**Protein abundance in human MO3.13 oligodendrocyte cells after 8 h of DMSO vehicle (rows 1–213 of 1708)**

MO3.13 is a human hybrid cell line classed as immature oligodendrocytes, the glia that produce myelin in the brain. These cells were exposed only to DMSO, the solvent used for the atypical antipsychotics quetiapine and risperidone, and collected after 8 h as an untreated reference.

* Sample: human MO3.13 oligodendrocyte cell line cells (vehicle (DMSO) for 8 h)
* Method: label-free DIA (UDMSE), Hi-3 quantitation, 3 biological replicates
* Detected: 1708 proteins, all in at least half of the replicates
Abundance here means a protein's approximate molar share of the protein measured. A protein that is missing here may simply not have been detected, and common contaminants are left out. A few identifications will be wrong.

| rank | gene | description | abundance (ppm) |
| --- | --- | --- | --- |
| 1 | H2AC4/H2AC25/H2AC7/… | Histone H2A type 1-B/E | 66000 |
| 2 | H4C1 | Histone H4 | 27000 |
| 3 | H2BC4/H2BC12/H2BC5/… | Histone H2B type 1-C/E/F/G/I | 20000 |
| 4 | VIM | Vimentin | 15000 |
| 5 | EEF1A1 | Elongation factor 1-alpha 1 | 12000 |
| 6 | ACTB/RAPGEF1 | Actin, cytoplasmic 1 | 10000 |
| 7 | RRBP1 | Ribosome-binding protein 1 | 7500 |
| 8 | HNRNPM | Heterogeneous nuclear ribonucleoprotein M | 6600 |
| 9 | H1-3/H1-4/H1-2 | Histone H1.3 | 5800 |
| 10 | NONO | Non-POU domain-containing octamer-binding protein | 5700 |
| 11 | CANX | Calnexin | 5600 |
| 12 | SFPQ | Splicing factor, proline- and glutamine-rich | 5500 |
| 13 | SMC1A/HMG20A | Structural maintenance of chromosomes protein 1A | 5400 |
| 14 | HNRNPU | Heterogeneous nuclear ribonucleoprotein U | 5200 |
| 15 | TMEM43 | Transmembrane protein 43 | 5100 |
| 16 | PPIA | Peptidyl-prolyl cis-trans isomerase A | 5100 |
| 17 | HNRNPD | Heterogeneous nuclear ribonucleoprotein D0 | 5000 |
| 18 | HSPA5 | Endoplasmic reticulum chaperone BiP | 4600 |
| 19 | HSPA8 | Heat shock cognate 71 kDa protein | 4500 |
| 20 | NSUN2 | RNA cytosine C(5)-methyltransferase NSUN2 | 4400 |
| 21 | ACSL4 | Long-chain-fatty-acid--CoA ligase 4 | 4400 |
| 22 | MAP2K1 | Dual specificity mitogen-activated protein kinase kinase 1 | 4300 |
| 23 | HNRNPA3 | Heterogeneous nuclear ribonucleoprotein A3 | 4300 |
| 24 | ACTC1/ACTA2/ACTG2/… | Actin, alpha cardiac muscle 1 | 4200 |
| 25 | H3C1 | Histone H3.1 | 4100 |
| 26 | HNRNPA2B1 | Heterogeneous nuclear ribonucleoproteins A2/B1 | 3800 |
| 27 | ATP1A1 | Sodium/potassium-transporting ATPase subunit alpha-1 | 3800 |
| 28 | SERPINH1 | Serpin H1 | 3700 |
| 29 | HNRNPK | Heterogeneous nuclear ribonucleoprotein K | 3700 |
| 30 | EEF1A1P5 | Putative elongation factor 1-alpha-like 3 | 3600 |
| 31 | LMNA | Prelamin-A/C | 3600 |
| 32 | LMNB1 | Lamin-B1 | 3500 |
| 33 | SUN1 | SUN domain-containing protein 1 | 3400 |
| 34 | ISYNA1 | Inositol-3-phosphate synthase 1 | 3400 |
| 35 | ATP5F1B | ATP synthase F(1) complex subunit beta, mitochondrial | 3400 |
| 36 | H2AZ1/H2AZ2 | Histone H2A.Z | 3400 |
| 37 | TUBB | Tubulin beta chain | 3400 |
| 38 | HSP90B1 | Endoplasmin | 3200 |
| 39 | SFN | 14-3-3 protein sigma | 3200 |
| 40 | DDX5 | Probable ATP-dependent RNA helicase DDX5 | 3200 |
| 41 | ILF3 | Interleukin enhancer-binding factor 3 | 3200 |
| 42 | RPN1 | Dolichyl-diphosphooligosaccharide--protein glycosyltransferase subunit 1 | 3100 |
| 43 | SNRPD1 | Small nuclear ribonucleoprotein Sm D1 | 3100 |
| 44 | HSP90B2P | Putative endoplasmin-like protein | 3100 |
| 45 | PABPC4 | Polyadenylate-binding protein 4 | 3100 |
| 46 | HSP90AB1 | Heat shock protein HSP 90-beta | 3100 |
| 47 | HNRNPH1 | Heterogeneous nuclear ribonucleoprotein H | 3100 |
| 48 | H3C15/H3-5 | Histone H3.2 | 3100 |
| 49 | EEF1A2 | Elongation factor 1-alpha 2 | 3100 |
| 50 | SRSF3 | Serine/arginine-rich splicing factor 3 | 3000 |
| 51 | NES | Nestin | 3000 |
| 52 | PFN1 | Profilin-1 | 3000 |
| 53 | HNRNPDL | Heterogeneous nuclear ribonucleoprotein D-like | 2900 |
| 54 | ENO1 | Alpha-enolase | 2900 |
| 55 | LDHA | L-lactate dehydrogenase A chain | 2800 |
| 56 | CDK16 | Cyclin-dependent kinase 16 | 2800 |
| 57 | CALR | Calreticulin | 2800 |
| 58 | SEPTIN7 | Septin-7 | 2800 |
| 59 | HSPD1 | 60 kDa heat shock protein, mitochondrial | 2700 |
| 60 | HSPE1 | 10 kDa heat shock protein, mitochondrial | 2600 |
| 61 | MDH2 | Malate dehydrogenase, mitochondrial | 2600 |
| 62 | RPL14 | Large ribosomal subunit protein eL14 | 2600 |
| 63 | MATR3 | Matrin-3 | 2600 |
| 64 | PKM | Pyruvate kinase PKM | 2600 |
| 65 | FUS | RNA-binding protein FUS | 2600 |
| 66 | CCT3 | T-complex protein 1 subunit gamma | 2600 |
| 67 | SF1 | Splicing factor 1 | 2500 |
| 68 | NCL | Nucleolin | 2500 |
| 69 | RALY | RNA-binding protein Raly | 2500 |
| 70 | EML4 | Echinoderm microtubule-associated protein-like 4 | 2400 |
| 71 | RPL6 | Large ribosomal subunit protein eL6 | 2400 |
| 72 | PRPF19 | Pre-mRNA-processing factor 19 | 2400 |
| 73 | SYNCRIP | Heterogeneous nuclear ribonucleoprotein Q | 2300 |
| 74 | DHX9 | ATP-dependent RNA helicase A | 2300 |
| 75 | FIP1L1 | Pre-mRNA 3'-end-processing factor FIP1 | 2300 |
| 76 | PRDX1 | Peroxiredoxin-1 | 2300 |
| 77 | PRKDC | DNA-dependent protein kinase catalytic subunit | 2300 |
| 78 | RPL27/ABCD3 | Large ribosomal subunit protein eL27 | 2200 |
| 79 | HNRNPR | Heterogeneous nuclear ribonucleoprotein R | 2200 |
| 80 | KHSRP | Far upstream element-binding protein 2 | 2200 |
| 81 | GAPDH | Glyceraldehyde-3-phosphate dehydrogenase | 2100 |
| 82 | MIR17HG | Putative microRNA 17 host gene protein | 2100 |
| 83 | ELAVL1 | ELAV-like protein 1 | 2100 |
| 84 | DDX17 | Probable ATP-dependent RNA helicase DDX17 | 2100 |
| 85 | NPM1 | Nucleophosmin | 2100 |
| 86 | HSP90AA1 | Heat shock protein HSP 90-alpha | 2100 |
| 87 | PNMA5 | Paraneoplastic antigen-like protein 5 | 2100 |
| 88 | CLTC | Clathrin heavy chain 1 | 2100 |
| 89 | JPT2 | Jupiter microtubule associated homolog 2 | 2000 |
| 90 | CS | Citrate synthase, mitochondrial | 2000 |
| 91 | ATP5F1A | ATP synthase F(1) complex subunit alpha, mitochondrial | 2000 |
| 92 | RSL1D1 | Ribosomal L1 domain-containing protein 1 | 2000 |
| 93 | DEK | Protein DEK | 2000 |
| 94 | COLGALT1 | Procollagen galactosyltransferase 1 | 2000 |
| 95 | PLOD2 | Procollagen-lysine,2-oxoglutarate 5-dioxygenase 2 | 1900 |
| 96 | RPL22 | Large ribosomal subunit protein eL22 | 1900 |
| 97 | RPS13 | Small ribosomal subunit protein uS15 | 1900 |
| 98 | P4HB | Protein disulfide-isomerase | 1900 |
| 99 | EEF2 | Elongation factor 2 | 1900 |
| 100 | XRCC6 | X-ray repair cross-complementing protein 6 | 1900 |
| 101 | TUFM | Elongation factor Tu, mitochondrial | 1800 |
| 102 | NAP1L4 | Nucleosome assembly protein 1-like 4 | 1800 |
| 103 | SPATA31F1/SPATA31F2P | Protein SPATA31F1 | 1800 |
| 104 | ANXA6 | Annexin A6 | 1800 |
| 105 | DDX21 | Nucleolar RNA helicase 2 | 1800 |
| 106 | NUDT16L1 | Tudor-interacting repair regulator protein | 1800 |
| 107 | EIF4A1 | Eukaryotic initiation factor 4A-I | 1800 |
| 108 | NOP58 | Nucleolar protein 58 | 1800 |
| 109 | HNRNPA0 | Heterogeneous nuclear ribonucleoprotein A0 | 1700 |
| 110 | ALYREF | THO complex subunit 4 | 1700 |
| 111 | PDIA3 | Protein disulfide-isomerase A3 | 1700 |
| 112 | C1QBP | Complement component 1 Q subcomponent-binding protein, mitochondrial | 1700 |
| 113 | IQCF1 | IQ domain-containing protein F1 | 1700 |
| 114 | UBE2V2/UBE2V1 | Ubiquitin-conjugating enzyme E2 variant 2 | 1700 |
| 115 | PPIB | Peptidyl-prolyl cis-trans isomerase B | 1700 |
| 116 | IGF2BP1 | Insulin-like growth factor 2 mRNA-binding protein 1 | 1700 |
| 117 | ILF2 | Interleukin enhancer-binding factor 2 | 1700 |
| 118 | RPS16 | Small ribosomal subunit protein uS9 | 1700 |
| 119 | SRSF7 | Serine/arginine-rich splicing factor 7 | 1700 |
| 120 | USP39 | Ubiquitin carboxyl-terminal hydrolase 39 | 1600 |
| 121 | NOP2 | 28S rRNA (cytosine(4447)-C(5))-methyltransferase | 1600 |
| 122 | PARP1 | Poly [ADP-ribose] polymerase 1 | 1600 |
| 123 | HNRNPAB | Heterogeneous nuclear ribonucleoprotein A/B | 1600 |
| 124 | KHDRBS1 | KH domain-containing, RNA-binding, signal transduction-associated protein 1 | 1600 |
| 125 | CCT6A | T-complex protein 1 subunit zeta | 1600 |
| 126 | FASN | Fatty acid synthase | 1600 |
| 127 | HNRNPL | Heterogeneous nuclear ribonucleoprotein L | 1600 |
| 128 | SLC25A5 | ADP/ATP translocase 2 | 1600 |
| 129 | PRKCSH | Glucosidase 2 subunit beta | 1600 |
| 130 | RCC1 | Regulator of chromosome condensation | 1600 |
| 131 | GET3 | ATPase GET3 | 1500 |
| 132 | RANBP2 | E3 SUMO-protein ligase RanBP2 | 1500 |
| 133 | TOP1 | DNA topoisomerase 1 | 1500 |
| 134 | RAN | GTP-binding nuclear protein Ran | 1500 |
| 135 | SMCHD1 | Structural maintenance of chromosomes flexible hinge domain-containing protein 1 | 1500 |
| 136 | XRCC5 | X-ray repair cross-complementing protein 5 | 1500 |
| 137 | RPS3A | Small ribosomal subunit protein eS1 | 1500 |
| 138 | MAGED2 | Melanoma-associated antigen D2 | 1500 |
| 139 | DDX39B | Spliceosome RNA helicase DDX39B | 1500 |
| 140 | HNRNPA1 | Heterogeneous nuclear ribonucleoprotein A1 | 1400 |
| 141 | RPL5 | Large ribosomal subunit protein uL18 | 1400 |
| 142 | EEF1D | Elongation factor 1-delta | 1400 |
| 143 | LRRC59 | Leucine-rich repeat-containing protein 59 | 1400 |
| 144 | SET/SETSIP | Protein SET | 1400 |
| 145 | FBL | rRNA 2'-O-methyltransferase fibrillarin | 1400 |
| 146 | TMPO | Lamina-associated polypeptide 2, isoform alpha | 1400 |
| 147 | MRTO4 | mRNA turnover protein 4 homolog | 1400 |
| 148 | RPL12 | Large ribosomal subunit protein uL11 | 1400 |
| 149 | PDIA4 | Protein disulfide-isomerase A4 | 1400 |
| 150 | HSPA9 | Stress-70 protein, mitochondrial | 1400 |
| 151 | RPLP2 | Large ribosomal subunit protein P2 | 1400 |
| 152 | ANXA1 | Annexin A1 | 1400 |
| 153 | PCBP2 | Poly(rC)-binding protein 2 | 1300 |
| 154 | RPL11 | Large ribosomal subunit protein uL5 | 1300 |
| 155 | ALDOA | Fructose-bisphosphate aldolase A | 1300 |
| 156 | RPL4 | Large ribosomal subunit protein uL4 | 1300 |
| 157 | RPS26/RPS26P11 | Small ribosomal subunit protein eS26 | 1300 |
| 158 | AARS1 | Alanine--tRNA ligase, cytoplasmic | 1300 |
| 159 | TPR | Nucleoprotein TPR | 1300 |
| 160 | RPS9 | Small ribosomal subunit protein uS4 | 1300 |
| 161 | EEF1G | Elongation factor 1-gamma | 1300 |
| 162 | PSMC1 | 26S proteasome regulatory subunit 4 | 1300 |
| 163 | CALU | Calumenin | 1300 |
| 164 | GTF2I | General transcription factor II-I | 1200 |
| 165 | MRGBP | MRG/MORF4L-binding protein | 1200 |
| 166 | RPLP0/RPLP0P6 | Large ribosomal subunit protein uL10 | 1200 |
| 167 | RPS6 | Small ribosomal subunit protein eS6 | 1200 |
| 168 | RPS2 | Small ribosomal subunit protein uS5 | 1200 |
| 169 | DYNC1H1 | Cytoplasmic dynein 1 heavy chain 1 | 1200 |
| 170 | HNRNPH2 | Heterogeneous nuclear ribonucleoprotein H2 | 1200 |
| 171 | DHX15 | ATP-dependent RNA helicase DHX15 | 1200 |
| 172 | EEF1B2 | Elongation factor 1-beta | 1200 |
| 173 | EIF3M | Eukaryotic translation initiation factor 3 subunit M | 1200 |
| 174 | RPS18 | Small ribosomal subunit protein uS13 | 1200 |
| 175 | SLC1A5 | Neutral amino acid transporter B(0) | 1200 |
| 176 | RUVBL1 | RuvB-like 1 | 1200 |
| 177 | VDAC1 | Non-selective voltage-gated ion channel VDAC1 | 1100 |
| 178 | TRIM28 | Transcription intermediary factor 1-beta | 1100 |
| 179 | ADSS2 | Adenylosuccinate synthetase isozyme 2 | 1100 |
| 180 | RPS3 | Small ribosomal subunit protein uS3 | 1100 |
| 181 | RPLP1 | Large ribosomal subunit protein P1 | 1100 |
| 182 | RACK1 | Small ribosomal subunit protein RACK1 | 1100 |
| 183 | PRDX3 | Thioredoxin-dependent peroxide reductase, mitochondrial | 1100 |
| 184 | CEBPZ | CCAAT/enhancer-binding protein zeta | 1100 |
| 185 | RPL30 | Large ribosomal subunit protein eL30 | 1100 |
| 186 | RPL34 | Large ribosomal subunit protein eL34 | 1100 |
| 187 | RPL15 | Large ribosomal subunit protein eL15 | 1100 |
| 188 | MACROH2A1 | Core histone macro-H2A.1 | 1100 |
| 189 | NUCB2 | Nucleobindin-2 | 1100 |
| 190 | VCP | Transitional endoplasmic reticulum ATPase | 1100 |
| 191 | MYH10 | Myosin-10 | 1100 |
| 192 | PTBP1 | Polypyrimidine tract-binding protein 1 | 1100 |
| 193 | RPL32 | Large ribosomal subunit protein eL32 | 1100 |
| 194 | RBM14 | RNA-binding protein 14 | 1100 |
| 195 | RNPS1 | RNA-binding protein with serine-rich domain 1 | 1100 |
| 196 | SNRNP200 | U5 small nuclear ribonucleoprotein 200 kDa helicase | 1100 |
| 197 | RBMX | RNA-binding motif protein, X chromosome | 1100 |
| 198 | RPL18 | Large ribosomal subunit protein eL18 | 1100 |
| 199 | AK1 | Adenylate kinase isoenzyme 1 | 1100 |
| 200 | PUF60 | Poly(U)-binding-splicing factor PUF60 | 1100 |
| 201 | FUBP1 | Far upstream element-binding protein 1 | 1100 |
| 202 | CBX5 | Chromobox protein homolog 5 | 1100 |
| 203 | HDGF | Hepatoma-derived growth factor | 1100 |
| 204 | RPL9 | Large ribosomal subunit protein uL6 | 1100 |
| 205 | DDOST | Dolichyl-diphosphooligosaccharide--protein glycosyltransferase 48 kDa subunit | 1100 |
| 206 | PLIN3 | Perilipin-3 | 1100 |
| 207 | H3-3A | Histone H3.3 | 1000 |
| 208 | FLT1 | Vascular endothelial growth factor receptor 1 | 1000 |
| 209 | CSE1L | Exportin-2 | 1000 |
| 210 | VAPB | Vesicle-associated membrane protein-associated protein B/C | 1000 |
| 211 | GANAB | Neutral alpha-glucosidase AB | 1000 |
| 212 | RPL7A | Large ribosomal subunit protein eL8 | 1000 |
| 213 | RBM3 | RNA-binding protein 3 | 1000 |

Core histones and linker histone H1 sit at the top together with vimentin and elongation factor 1-alpha, and RNA-binding proteins such as NONO, SFPQ and several hnRNPs are abundant. A muscle-type actin (ACTC1) is detected, in keeping with the rhabdomyosarcoma partner used to create this hybrid line.